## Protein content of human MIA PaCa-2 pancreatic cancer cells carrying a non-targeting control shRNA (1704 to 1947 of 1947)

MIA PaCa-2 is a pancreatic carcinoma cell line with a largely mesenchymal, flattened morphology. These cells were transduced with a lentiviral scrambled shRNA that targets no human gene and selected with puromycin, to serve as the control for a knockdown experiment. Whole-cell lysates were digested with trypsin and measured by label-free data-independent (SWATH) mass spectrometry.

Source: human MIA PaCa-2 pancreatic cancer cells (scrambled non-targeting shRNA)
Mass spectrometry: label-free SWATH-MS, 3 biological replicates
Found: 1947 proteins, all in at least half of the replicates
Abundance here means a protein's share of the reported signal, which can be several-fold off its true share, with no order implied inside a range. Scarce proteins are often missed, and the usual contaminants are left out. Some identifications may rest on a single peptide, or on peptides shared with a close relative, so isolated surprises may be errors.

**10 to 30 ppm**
ACAD9, Complex I assembly factor ACAD9, mitochondrial [Q9H845]
ASMTL, Probable bifunctional dTTP/UTP pyrophosphatase/methyltransferase protein [O95671]
BAK1, Bcl-2 homologous antagonist/killer [Q16611]
BMS1, Ribosome biogenesis protein BMS1 homolog [Q14692]
BROX, BRO1 domain-containing protein BROX [Q5VW32]
CCDC47, PAT complex subunit CCDC47 [Q96A33]
CD99, CD99 antigen [P14209]
CHMP5, Charged multivesicular body protein 5 [Q9NZZ3]
COPS6, COP9 signalosome complex subunit 6 [Q7L5N1]
DCTN4, Dynactin subunit 4 [Q9UJW0]
DDX56, Probable ATP-dependent RNA helicase DDX56 [Q9NY93]
DNAJC19, Mitochondrial import inner membrane translocase subunit TIM14 [Q96DA6]
ECI2, Enoyl-CoA delta isomerase 2 [O75521]
EIF2B5, Translation initiation factor eIF2B subunit epsilon [Q13144]
FAHD1, Oxaloacetate tautomerase FAHD1, mitochondrial [Q6P587]
FAM50A, Protein FAM50A [Q14320]
FHL2, Four and a half LIM domains protein 2 [Q14192]
FIS1, Mitochondrial fission 1 protein [Q9Y3D6]
G3BP2, Ras GTPase-activating protein-binding protein 2 [Q9UN86]
GBF1, Golgi-specific brefeldin A-resistance guanine nucleotide exchange factor 1 [Q92538]
GPRIN1, G protein-regulated inducer of neurite outgrowth 1 [Q7Z2K8]
HFE, Hereditary hemochromatosis protein [Q30201]
HRAS, GTPase HRas [P01112]
HS1BP3, HCLS1-binding protein 3 [Q53T59]
HSPBP1, Hsp70-binding protein 1 [Q9NZL4]
KDM3B, Lysine-specific demethylase 3B [Q7LBC6]
LRWD1, Leucine-rich repeat and WD repeat-containing protein 1 [Q9UFC0]
MACROD1, ADP-ribose glycohydrolase MACROD1 [Q9BQ69]
MAK16, Protein MAK16 homolog [Q9BXY0]
MBD3, Methyl-CpG-binding domain protein 3 [O95983]
MFSD10, Major facilitator superfamily domain-containing protein 10 [Q14728]
MRPL46, Large ribosomal subunit protein mL46 [Q9H2W6]
MRPL49, Large ribosomal subunit protein mL49 [Q13405]
NCLN, BOS complex subunit NCLN [Q969V3]
NCSTN, Nicastrin [Q92542]
NDUFA10, NADH dehydrogenase [ubiquinone] 1 alpha subcomplex subunit 10, mitochondrial [O95299]
NIBAN1, Protein Niban 1 [Q9BZQ8]
P4HA1, Prolyl 4-hydroxylase subunit alpha-1 [P13674]
PDE12, 2',5'-phosphodiesterase 12 [Q6L8Q7]
PGRMC2, Membrane-associated progesterone receptor component 2 [O15173]
PHF5A, PHD finger-like domain-containing protein 5A [Q7RTV0]
PLOD1, Procollagen-lysine,2-oxoglutarate 5-dioxygenase 1 [Q02809]
PMM2, Phosphomannomutase 2 [O15305]
PSMG1, Proteasome assembly chaperone 1 [O95456]
PTGES2, Prostaglandin E synthase 2 [Q9H7Z7]
RCN2, Reticulocalbin-2 [Q14257]
RDH11, Retinol dehydrogenase 11 [Q8TC12]
RETSAT, All-trans-retinol 13,14-reductase [Q6NUM9]
RIDA, 2-iminobutanoate/2-iminopropanoate deaminase [P52758]
RNF181, E3 ubiquitin-protein ligase RNF181 [Q9P0P0]
RNF20, E3 ubiquitin-protein ligase BRE1A [Q5VTR2]
RP2, Protein XRP2 [O75695]
RPRD1A, Regulation of nuclear pre-mRNA domain-containing protein 1A [Q96P16]
SBNO2, Protein strawberry notch homolog 2 [Q9Y2G9]
SH3GLB1, Endophilin-B1 [Q9Y371]
SKIC8, Superkiller complex protein 8 [Q9GZS3]
SLC25A1, Tricarboxylate transport protein, mitochondrial [P53007]
SMNDC1, Survival of motor neuron-related-splicing factor 30 [O75940]
SRP19, Signal recognition particle 19 kDa protein [P09132]
SRP68, Signal recognition particle subunit SRP68 [Q9UHB9]
TBL2, Transducin beta-like protein 2 [Q9Y4P3]
THOC2, THO complex subunit 2 [Q8NI27]
THUMPD1, THUMP domain-containing protein 1 [Q9NXG2]
TIPRL, TIP41-like protein [O75663]
TUBG1, Tubulin gamma-1 chain [P23258]
U2AF1, Splicing factor U2AF 35 kDa subunit [Q01081]
UBXN4, UBX domain-containing protein 4 [Q92575]
UQCR10, Cytochrome b-c1 complex subunit 9 [Q9UDW1]
UROD, Uroporphyrinogen decarboxylase [P06132]
ZC3H4, Zinc finger CCCH domain-containing protein 4 [Q9UPT8]
ZMPSTE24, CAAX prenyl protease 1 homolog [O75844]
ZNF706, Zinc finger protein 706 [Q9Y5V0]

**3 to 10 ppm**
ABCB11, Bile salt export pump [O95342]
ABCE1, ATP-binding cassette sub-family E member 1 [P61221]
ACAA1, 3-ketoacyl-CoA thiolase, peroxisomal [P09110]
ACBD3, Golgi resident protein GCP60 [Q9H3P7]
ACO1, Cytoplasmic aconitate hydratase [P21399]
ADAM10, Disintegrin and metalloproteinase domain-containing protein 10 [O14672]
AIFM2, Ferroptosis suppressor protein 1 [Q9BRQ8]
ALDH16A1, Aldehyde dehydrogenase family 16 member A1 [Q8IZ83]
ALG3, Dol-P-Man:Man(5)GlcNAc(2)-PP-Dol alpha-1,3-mannosyltransferase [Q92685]
AP3S1, AP-3 complex subunit sigma-1 [Q92572]
ARFIP1, Arfaptin-1 [P53367]
ARHGEF2, Rho guanine nucleotide exchange factor 2 [Q92974]
ARL2BP, ADP-ribosylation factor-like protein 2-binding protein [Q9Y2Y0]
ARL6IP5, PRA1 family protein 3 [O75915]
ATP6V1A, V-type proton ATPase catalytic subunit A [P38606]
ATP6V1C1, V-type proton ATPase subunit C 1 [P21283]
ATP6V1H, V-type proton ATPase subunit H [Q9UI12]
AURKB, Aurora kinase B [Q96GD4]
BAZ1B, Tyrosine-protein kinase BAZ1B [Q9UIG0]
BIN1, Myc box-dependent-interacting protein 1 [O00499]
BRAT1, Integrator complex assembly factor BRAT1 [Q6PJG6]
BUD31, Protein BUD31 homolog [P41223]
C11orf68, UPF0696 protein C11orf68 [Q9H3H3]
C1orf174, UPF0688 protein C1orf174 [Q8IYL3]
CCDC124, Coiled-coil domain-containing protein 124 [Q96CT7]
CCDC43, Coiled-coil domain-containing protein 43 [Q96MW1]
CDC27, Cell division cycle protein 27 homolog [P30260]
CDCA3, Cell division cycle-associated protein 3 [Q99618]
CLIC4, Chloride intracellular channel protein 4 [Q9Y696]
COMMD1, COMM domain-containing protein 1 [Q8N668]
COPS2, COP9 signalosome complex subunit 2 [P61201]
CORO7, Coronin-7 [P57737]
COX17, Cytochrome c oxidase copper chaperone [Q14061]
CPSF2, Cleavage and polyadenylation specificity factor subunit 2 [Q9P2I0]
CRKL, Crk-like protein [P46109]
CSTF2T, Cleavage stimulation factor subunit 2 tau variant [Q9H0L4]
CUL1, Cullin-1 [Q13616]
CYP51A1, Lanosterol 14-alpha demethylase [Q16850]
DDX52, Probable ATP-dependent RNA helicase DDX52 [Q9Y2R4]
DNAJA3, DnaJ homolog subfamily A member 3, mitochondrial [Q96EY1]
DNAJC13, DnaJ homolog subfamily C member 13 [O75165]
ECE1, Endothelin-converting enzyme 1 [P42892]
EIF2B1, Translation initiation factor eIF2B subunit alpha [Q14232]
EIF2B2, Translation initiation factor eIF2B subunit beta [P49770]
ELP3, Elongator complex protein 3 [Q9H9T3]
EMC1, ER membrane protein complex subunit 1 [Q8N766]
EMC2, ER membrane protein complex subunit 2 [Q15006]
ERAP1, Endoplasmic reticulum aminopeptidase 1 [Q9NZ08]
FAM114A1, Protein NOXP20 [Q8IWE2]
FLYWCH2, FLYWCH family member 2 [Q96CP2]
FSCN1, Fascin [Q16658]
GALK1, Galactokinase [P51570]
GAPVD1, GTPase-activating protein and VPS9 domain-containing protein 1 [Q14C86]
GATAD2A, Transcriptional repressor p66-alpha [Q86YP4]
GATD1, Glutamine amidotransferase-like class 1 domain-containing protein 1 [Q8NB37]
GBA1, Lysosomal acid glucosylceramidase [P04062]
GET4, Golgi to ER traffic protein 4 homolog [Q7L5D6]
GID8, Glucose-induced degradation protein 8 homolog [Q9NWU2]
GIPC1, PDZ domain-containing protein GIPC1 [O14908]
GIT1, ARF GTPase-activating protein GIT1 [Q9Y2X7]
GOLGA2, Golgin subfamily A member 2 [Q08379]
GOLGB1, Golgin subfamily B member 1 [Q14789]
GTF3C5, General transcription factor 3C polypeptide 5 [Q9Y5Q8]
HGH1, Protein HGH1 homolog [Q9BTY7]
HIKESHI, Protein Hikeshi [Q53FT3]
HINT2, Adenosine 5'-monophosphoramidase HINT2 [Q9BX68]
HMCES, Abasic site processing protein HMCES [Q96FZ2]
HOOK3, Protein Hook homolog 3 [Q86VS8]
INF2, Inverted formin-2 [Q27J81]
JUN, Transcription factor Jun [P05412]
KIF15, Kinesin-like protein KIF15 [Q9NS87]
LNPEP, Leucyl-cystinyl aminopeptidase [Q9UIQ6]
MAD2L1, Mitotic spindle assembly checkpoint protein MAD2A [Q13257]
ME1, NADP-dependent malic enzyme [P48163]
MMS19, MMS19 nucleotide excision repair protein homolog [Q96T76]
MORC3, MORC family CW-type zinc finger protein 3 [Q14149]
MRE11, Double-strand break repair protein MRE11 [P49959]
MRPL11, Large ribosomal subunit protein uL11m [Q9Y3B7]
MTHFD1L, Monofunctional C1-tetrahydrofolate synthase, mitochondrial [Q6UB35]
NCKAP1, Nck-associated protein 1 [Q9Y2A7]
NELFB, Negative elongation factor B [Q8WX92]
NGDN, Neuroguidin [Q8NEJ9]
NOC3L, Nucleolar complex protein 3 homolog [Q8WTT2]
NOMO1, BOS complex subunit NOMO1 [Q15155]
NOSIP, Nitric oxide synthase-interacting protein [Q9Y314]
NPC2, NPC intracellular cholesterol transporter 2 [P61916]
NUBP2, Cytosolic Fe-S cluster assembly factor NUBP2 [Q9Y5Y2]
NUFIP2, FMR1-interacting protein NUFIP2 [Q7Z417]
NUP107, Nuclear pore complex protein Nup107 [P57740]
NUP160, Nuclear pore complex protein Nup160 [Q12769]
NUTF2, Nuclear transport factor 2 [P61970]
OPTN, Optineurin [Q96CV9]
PARVA, Alpha-parvin [Q9NVD7]
PDLIM5, PDZ and LIM domain protein 5 [Q96HC4]
PDS5A, Sister chromatid cohesion protein PDS5 homolog A [Q29RF7]
PEX19, Peroxisomal biogenesis factor 19 [P40855]
PHIP, PH-interacting protein [Q8WWQ0]
PLAA, Phospholipase A-2-activating protein [Q9Y263]
PLCB3, 1-phosphatidylinositol 4,5-bisphosphate phosphodiesterase beta-3 [Q01970]
POLR1C, DNA-directed RNA polymerases I and III subunit RPAC1 [O15160]
PPP2R5D, Serine/threonine-protein phosphatase 2A 56 kDa regulatory subunit delta isoform [Q14738]
PRKRA, Interferon-inducible double-stranded RNA-dependent protein kinase activator A [O75569]
PRPSAP1, Phosphoribosyl pyrophosphate synthase-associated protein 1 [Q14558]
PSMD6, 26S proteasome non-ATPase regulatory subunit 6 [Q15008]
PSMG2, Proteasome assembly chaperone 2 [Q969U7]
PUM3, Pumilio homolog 3 [Q15397]
PWP2, Periodic tryptophan protein 2 homolog [Q15269]
RAB12, Ras-related protein Rab-12 [Q6IQ22]
RBM3, RNA-binding protein 3 [P98179]
RBM34, RNA-binding protein 34 [P42696]
REEP6, Receptor expression-enhancing protein 6 [Q96HR9]
RFC3, Replication factor C subunit 3 [P40938]
RNF213, E3 ubiquitin-protein ligase RNF213 [Q63HN8]
RTF1, RNA polymerase-associated protein RTF1 homolog [Q92541]
SAAL1, Protein SAAL1 [Q96ER3]
SCAF11, Protein SCAF11 [Q99590]
SEC16A, Protein transport protein Sec16A [O15027]
SEC24A, Protein transport protein Sec24A [O95486]
SHMT1, Serine hydroxymethyltransferase, cytosolic [P34896]
SIN3A, Paired amphipathic helix protein Sin3a [Q96ST3]
SLC2A6, Solute carrier family 2, facilitated glucose transporter member 6 [Q9UGQ3]
SLC4A1AP, Kanadaptin [Q9BWU0]
SMC2, Structural maintenance of chromosomes protein 2 [O95347]
SNRPC, U1 small nuclear ribonucleoprotein C [P09234]
STAG2, Cohesin subunit SA-2 [Q8N3U4]
SYAP1, Synapse-associated protein 1 [Q96A49]
SYMPK, Symplekin [Q92797]
TAF10, Transcription initiation factor TFIID subunit 10 [Q12962]
TBC1D5, TBC1 domain family member 5 [Q92609]
TEX10, Testis-expressed protein 10 [Q9NXF1]
TEX264, Testis-expressed protein 264 [Q9Y6I9]
TIGAR, Fructose-2,6-bisphosphatase TIGAR [Q9NQ88]
TMOD3, Tropomodulin-3 [Q9NYL9]
TNFAIP8, Tumor necrosis factor alpha-induced protein 8 [O95379]
TOX4, TOX high mobility group box family member 4 [O94842]
TPX2, Targeting protein for Xklp2 [Q9ULW0]
TRNT1, CCA tRNA nucleotidyltransferase 1, mitochondrial [Q96Q11]
TSSC4, U5 small nuclear ribonucleoprotein TSSC4 [Q9Y5U2]
UBA6, Ubiquitin-like modifier-activating enzyme 6 [A0AVT1]
UBE2S, Ubiquitin-conjugating enzyme E2 S [Q16763]
UHRF1, E3 ubiquitin-protein ligase UHRF1 [Q96T88]
UPF2, Regulator of nonsense transcripts 2 [Q9HAU5]
USP39, Ubiquitin carboxyl-terminal hydrolase 39 [Q53GS9]
VPS45, Vacuolar protein sorting-associated protein 45 [Q9NRW7]
WASHC2A, WASH complex subunit 2A [Q641Q2]
WDR7, WD repeat-containing protein 7 [Q9Y4E6]
WDR75, WD repeat-containing protein 75 [Q8IWA0]
XPNPEP1, Xaa-Pro aminopeptidase 1 [Q9NQW7]
XPO6, Exportin-6 [Q96QU8]
YRDC, Threonylcarbamoyl-AMP synthase [Q86U90]
ZNF638, Zinc finger protein 638 [Q14966]
ZPR1, Zinc finger protein ZPR1 [O75312]

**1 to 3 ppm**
CLASP1, CLIP-associating protein 1 [Q7Z460]
KNTC1, Kinetochore-associated protein 1 [P50748]
LARP4, La-related protein 4 [Q71RC2]
MRPL14, Large ribosomal subunit protein uL14m [Q6P1L8]
MRPL44, Large ribosomal subunit protein mL44 [Q9H9J2]
NCS1, Neuronal calcium sensor 1 [P62166]
NOP53, Ribosome biogenesis protein NOP53 [Q9NZM5]
NUP35, Nucleoporin NUP35 [Q8NFH5]
PDCD11, Protein RRP5 homolog [Q14690]
PPP1R7, Protein phosphatase 1 regulatory subunit 7 [Q15435]
PRP4K, Serine/threonine-protein kinase PRP4 homolog [Q13523]
PTRH2, Peptidyl-tRNA hydrolase 2, mitochondrial [Q9Y3E5]
PYURF, Protein preY, mitochondrial [Q96I23]
TERF2IP, Telomeric repeat-binding factor 2-interacting protein 1 [Q9NYB0]
TOR2A, Torsin-2A [Q5JU69]
TPRKB, EKC/KEOPS complex subunit TPRKB [Q9Y3C4]
TRMT1L, tRNA (guanine(27)-N(2))-dimethyltransferase [Q7Z2T5]
ZW10, Centromere/kinetochore protein zw10 homolog [O43264]

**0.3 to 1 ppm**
HERC2, E3 ubiquitin-protein ligase HERC2 [O95714]
PPIG, Peptidyl-prolyl cis-trans isomerase G [Q13427]